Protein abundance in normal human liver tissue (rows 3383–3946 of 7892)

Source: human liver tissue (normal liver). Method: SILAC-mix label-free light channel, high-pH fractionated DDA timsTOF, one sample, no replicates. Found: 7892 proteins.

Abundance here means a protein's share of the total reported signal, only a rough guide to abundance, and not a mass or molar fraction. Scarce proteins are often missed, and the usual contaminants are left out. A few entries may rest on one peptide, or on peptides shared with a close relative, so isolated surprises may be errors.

rank,gene_name,amount (ppm)
3383,COQ7,16
3384,ANKMY2,16
3385,SLC39A7,16
3386,ARAP1,16
3387,COG2,16
3388,VARS2,16
3389,NADK,16
3390,UBE2K,16
3391,NIFK,16
3392,CMC2,16
3393,ACTL6A,16
3394,FCHO2,16
3395,NME3,16
3396,LARP4B,16
3397,RAB22A,16
3398,CRELD1,16
3399,WDR81,16
3400,LIN7C,16
3401,PPWD1,16
3402,UBE4B,16
3403,ASPDH,16
3404,CTDP1,16
3405,DCTN3,16
3406,STXBP1,16
3407,FETUB,16
3408,NEMF,16
3409,MAP3K5,16
3410,FPGT,16
3411,PDXP,16
3412,GABARAP,16
3413,PCDH1,16
3414,ALOX12,16
3415,IGHV3-49,16
3416,ACOT8,16
3417,IPO11,16
3418,GDAP1,16
3419,TIMP3,16
3420,NARS2,16
3421,GNL1,16
3422,RFC3,16
3423,OAS2,16
3424,SEPTIN4,16
3425,FZR1,16
3426,FRYL,16
3427,ECE1,16
3428,MAP2K3,16
3429,CDC42BPA,16
3430,CASP1,16
3431,CRYZL1,16
3432,ATPAF1,16
3433,ARHGAP4,16
3434,PLIN4,16
3435,GNPAT,16
3436,TUBA1B,16
3437,FAM98A,16
3438,PAF1,16
3439,SCD,16
3440,HNF4A,16
3441,ITGA2B,16
3442,NUB1,16
3443,REEP3,16
3444,UNC13D,16
3445,JPT2,16
3446,NHLRC3,16
3447,LAMTOR5,16
3448,IGFALS,16
3449,MASP1,16
3450,IGLV1-51,16
3451,TBCEL,16
3452,NAT1,16
3453,TNPO3,16
3454,ZFYVE1,16
3455,NFXL1,16
3456,SLC38A3,16
3457,DOCK10,16
3458,GCC1,16
3459,BMI1,16
3460,MICOS10,16
3461,GM2A,16
3462,PTS,16
3463,LYRM7,16
3464,CELF1,15
3465,TMEM214,15
3466,GTF3C4,15
3467,GIMAP7,15
3468,PLRG1,15
3469,TUBGCP2,15
3470,IFI35,15
3471,PREX1,15
3472,PLCB3,15
3473,CWC15,15
3474,NADSYN1,15
3475,ATXN2L,15
3476,FARP2,15
3477,COLEC11,15
3478,TMCO1,15
3479,EXOSC7,15
3480,USP4,15
3481,PGP,15
3482,UBXN6,15
3483,GPC4,15
3484,TTC1,15
3485,GRK2,15
3486,PRKACB,15
3487,CSAD,15
3488,LAMTOR2,15
3489,NAGA,15
3490,PTPN3,15
3491,PPP6R3,15
3492,CHMP2B,15
3493,STAM2,15
3494,NIPBL,15
3495,PDZD8,15
3496,XPO5,15
3497,CHMP7,15
3498,AMDHD2,15
3499,AKT1,15
3500,HPF1,15
3501,SNX27,15
3502,DDX47,15
3503,PIR,15
3504,EXOC6,15
3505,STAB1,15
3506,ARVCF,15
3507,PAM16,15
3508,RTF1,15
3509,THNSL2,15
3510,TBCE,15
3511,IL18,15
3512,RNF217,15
3513,WDFY3,15
3514,SBNO1,15
3515,IGKV2D-24,15
3516,FRK,15
3517,SELENOH,15
3518,MRPL37,15
3519,RAB4B,15
3520,RDH5,15
3521,CEBPZ,15
3522,AAMDC,15
3523,TRIQK,15
3524,MOCS2,15
3525,GGPS1,15
3526,FARS2,15
3527,VPS33A,15
3528,TERF2IP,15
3529,UBR5,15
3530,IPO4,15
3531,CD38,15
3532,MPC1,15
3533,ATRX,15
3534,ATG5,15
3535,STING1,15
3536,PHPT1,15
3537,MRPS16,15
3538,BST2,15
3539,CYRIA,15
3540,GOPC,15
3541,RAB24,15
3542,NUP188,15
3543,CPB2,15
3544,NELFA,15
3545,BTF3L4,15
3546,ATRN,15
3547,H2AC21,15
3548,GATD1,15
3549,RNF40,15
3550,THEM6,15
3551,RBM33,15
3552,NUDT19,15
3553,ISYNA1,15
3554,PTK7,15
3555,CNOT10,15
3556,TIGAR,15
3557,IGKV2D-29,15
3558,TRAPPC3,15
3559,PLCD1,15
3560,IGBP1,14
3561,ZFYVE16,14
3562,SCAPER,14
3563,SYNM,14
3564,BCHE,14
3565,REPS1,14
3566,PPFIBP2,14
3567,FUCA1,14
3568,MOCS1,14
3569,DSC2,14
3570,TRIM2,14
3571,SLC2A3,14
3572,VAMP7,14
3573,PKN2,14
3574,SLC27A1,14
3575,MON2,14
3576,SREK1,14
3577,RAD23A,14
3578,HCK,14
3579,CREB1,14
3580,APOL3,14
3581,RARS2,14
3582,LDAH,14
3583,SC5D,14
3584,SCAF4,14
3585,FMNL2,14
3586,POGZ,14
3587,GSTM5,14
3588,SLC10A1,14
3589,FLAD1,14
3590,RANBP6,14
3591,SNX8,14
3592,ARRB2,14
3593,PHKA1,14
3594,SCRN3,14
3595,MAPRE3,14
3596,LETMD1,14
3597,DHRSX,14
3598,ACTR10,14
3599,NLRX1,14
3600,PGGT1B,14
3601,ARNT,14
3602,RBM8A,14
3603,DOCK8,14
3604,FHOD1,14
3605,NUDT3,14
3606,LAMTOR3,14
3607,GHDC,14
3608,VPS13D,14
3609,WDR48,14
3610,BCAS2,14
3611,MAP3K20,14
3612,KPNA3,14
3613,GLIPR2,14
3614,NOS3,14
3615,FBXO28,14
3616,ITGAL,14
3617,RINT1,14
3618,NDUFAB1,14
3619,KPNA2,14
3620,PRAM1,14
3621,NHERF2,14
3622,FCER1G,14
3623,SUGP2,14
3624,LGALS8,14
3625,CLGN,14
3626,MTIF2,14
3627,EFL1,14
3628,ZC3H4,14
3629,PBXIP1,14
3630,NEK7,14
3631,HERC2,14
3632,SNX17,14
3633,ALAS1,14
3634,ABCB4,14
3635,GIMAP5,14
3636,GFM2,14
3637,WWP1,14
3638,QRSL1,14
3639,DBH,14
3640,CAMK1D,14
3641,TOR1B,14
3642,NELFCD,14
3643,MTMR1,14
3644,GDAP2,14
3645,NFASC,14
3646,TUBG1,14
3647,ASH2L,14
3648,RDH13,14
3649,UTP14A,14
3650,SRSF10,14
3651,POLR1G,14
3652,PDLIM2,14
3653,OXNAD1,14
3654,DEF6,14
3655,GPR89A,14
3656,RABAC1,14
3657,CYP4V2,13
3658,TEX10,13
3659,RAB27B,13
3660,EIF4G3,13
3661,WBP2,13
3662,MRPS27,13
3663,PRKAR2B,13
3664,MRPL44,13
3665,PTGR3,13
3666,PUM3,13
3667,LYRM4,13
3668,ALYREF,13
3669,FAAH,13
3670,RFC4,13
3671,CD55,13
3672,EXOSC9,13
3673,FEN1,13
3674,CNRIP1,13
3675,ISCU,13
3676,CHRAC1,13
3677,EARS2,13
3678,IFIT5,13
3679,ZC3H7B,13
3680,RAB33B,13
3681,UBE3C,13
3682,CAPN7,13
3683,EPX,13
3684,GTPBP1,13
3685,ZBTB8OS,13
3686,JUNB,13
3687,SPAST,13
3688,SERPINA10,13
3689,GLCE,13
3690,PRCC,13
3691,BOLA2,13
3692,PDK2,13
3693,ARHGEF6,13
3694,SDR39U1,13
3695,SLC25A46,13
3696,EIF4H,13
3697,SLC1A5,13
3698,SAMD4A,13
3699,REPS2,13
3700,CES1P1,13
3701,TAOK1,13
3702,STX11,13
3703,CDC42EP4,13
3704,EPB41L1,13
3705,SF3A2,13
3706,SLC35D1,13
3707,STK38L,13
3708,KIAA1671,13
3709,CD44,13
3710,SPTY2D1,13
3711,PTPN1,13
3712,UQCRH,13
3713,RPRD1A,13
3714,PDPK1,13
3715,NMNAT1,13
3716,UPF2,13
3717,ZNF512,13
3718,MICOS13,13
3719,DIABLO,13
3720,HAX1,13
3721,LGALSL,13
3722,PRRC2A,13
3723,PIK3C3,13
3724,BABAM2,13
3725,C1RL,13
3726,RFC1,13
3727,SMAD2,13
3728,ZC3H14,13
3729,SRGAP2,13
3730,MT1L,13
3731,RHPN2,13
3732,CDKN1B,13
3733,SLC4A1AP,13
3734,TMF1,13
3735,SLC9B2,13
3736,RRP1,13
3737,CREBBP,13
3738,SLC6A1,13
3739,SMAP,13
3740,SLC4A2,13
3741,NEXN,13
3742,OLFML3,13
3743,HIGD2A,13
3744,CHCHD2,13
3745,ARMC8,13
3746,UQCC2,13
3747,SUMO1,13
3748,BRI3BP,13
3749,PARD3,13
3750,MRRF,13
3751,APAF1,13
3752,INPPL1,13
3753,MRPL55,13
3754,RABGAP1L,13
3755,CDC73,12
3756,STS,12
3757,GATAD2B,12
3758,BRCC3,12
3759,MTLN,12
3760,WDR59,12
3761,MATN2,12
3762,FIP1L1,12
3763,PPP1R3B,12
3764,PPP1R2,12
3765,INTS13,12
3766,RBM15,12
3767,PPIH,12
3768,PLXND1,12
3769,ABLIM3,12
3770,MIB1,12
3771,GSK3B,12
3772,COL15A1,12
3773,NDUFAF2,12
3774,IGHV3-9,12
3775,TMA7,12
3776,INTS1,12
3777,CARMIL1,12
3778,PTGIS,12
3779,GCC2,12
3780,SNX25,12
3781,HDGFL3,12
3782,PPP1R12C,12
3783,PRKAR1B,12
3784,ABCD4,12
3785,CTBP2,12
3786,DMAC2L,12
3787,FAM210A,12
3788,TIMM22,12
3789,LRATD2,12
3790,EGFL7,12
3791,GIGYF2,12
3792,IFIT1,12
3793,DAP,12
3794,ACYP2,12
3795,STK26,12
3796,USE1,12
3797,IREB2,12
3798,IGLV1-47,12
3799,GLS,12
3800,CDK6,12
3801,UQCC1,12
3802,OSGEP,12
3803,RAB29,12
3804,PCID2,12
3805,TRAPPC8,12
3806,GALNT2,12
3807,IGFBP7,12
3808,CHUK,12
3809,WAS,12
3810,GPKOW,12
3811,DPYSL4,12
3812,SNRPE,12
3813,ARHGEF17,12
3814,MOB2,12
3815,CASP7,12
3816,VPS16,12
3817,BCAS3,12
3818,ARHGEF2,12
3819,OAS3,12
3820,Mgu,12
3821,TBL1XR1,12
3822,SURF6,12
3823,SLC30A1,12
3824,PPP6R1,12
3825,ERMP1,12
3826,SLC35A3,12
3827,OSBPL11,12
3828,GP1BA,12
3829,CHAMP1,12
3830,GRTP1,12
3831,MTUS1,12
3832,POTEKP,12
3833,CYP7B1,12
3834,PTPRK,12
3835,RNF2,12
3836,MRPS31,12
3837,CLNS1A,12
3838,LMCD1,12
3839,UBL4A,12
3840,EIF2D,12
3841,ABCD2,12
3842,PRKCB,12
3843,UBXN7,12
3844,UBE2D3,12
3845,ANKHD1,12
3846,SCAF11,12
3847,MFF,12
3848,WDR36,12
3849,DOCK5,12
3850,ARID1A,12
3851,NR3C1,12
3852,PNPLA7,12
3853,CASP10,12
3854,METTL3,12
3855,RSF1,12
3856,DPY19L1,12
3857,SLC4A4,12
3858,PTRHD1,12
3859,PTPRJ,12
3860,SLC22A7,12
3861,SLC27A3,12
3862,MRPS23,12
3863,TAB1,12
3864,NBEAL1,12
3865,F11,12
3866,PARP12,12
3867,CPD,12
3868,PIKFYVE,12
3869,ABRACL,12
3870,ARIH2,12
3871,PREPL,12
3872,MRPS25,12
3873,TCEAL5,12
3874,SORL1,12
3875,SH3BGRL3,12
3876,MTFR1L,12
3877,CRELD2,12
3878,CCDC51,12
3879,MCFD2,12
3880,CRTAP,11
3881,HSD3B7,11
3882,DOCK9,11
3883,PRORP,11
3884,OTULIN,11
3885,DOCK4,11
3886,PPP1R14A,11
3887,ORMDL3,11
3888,PLCL2,11
3889,SBF2,11
3890,NT5C3A,11
3891,PLA2G15,11
3892,DHDH,11
3893,RWDD1,11
3894,CCDC88A,11
3895,COMMD7,11
3896,TIAL1,11
3897,PTBP3,11
3898,DENND1A,11
3899,RBX1,11
3900,ZPR1,11
3901,ADAMTSL2,11
3902,CCDC124,11
3903,LRSAM1,11
3904,PQBP1,11
3905,NUDT4,11
3906,DUSP23,11
3907,CDK13,11
3908,ABHD2,11
3909,RAB2B,11
3910,EPHB4,11
3911,RAPGEF2,11
3912,POGLUT3,11
3913,TMEM165,11
3914,MECR,11
3915,PUS7,11
3916,ABHD16A,11
3917,ANXA9,11
3918,OXCT1,11
3919,SMG1,11
3920,GRK5,11
3921,BUD31,11
3922,ZNF143,11
3923,SOWAHC,11
3924,MRPS9,11
3925,TMOD2,11
3926,TOLLIP,11
3927,IGHV3-15,11
3928,ELMO2,11
3929,CDK2,11
3930,ILKAP,11
3931,TTC7B,11
3932,MBD1,11
3933,GRK6,11
3934,RPL39,11
3935,AAR2,11
3936,STX3,11
3937,LAS1L,11
3938,FBXO2,11
3939,PROC,11
3940,IGKV4-1,11
3941,CNOT9,11
3942,GSK3A,11
3943,THEM4,11
3944,GRSF1,11
3945,CRIP1,11
3946,YBX3,11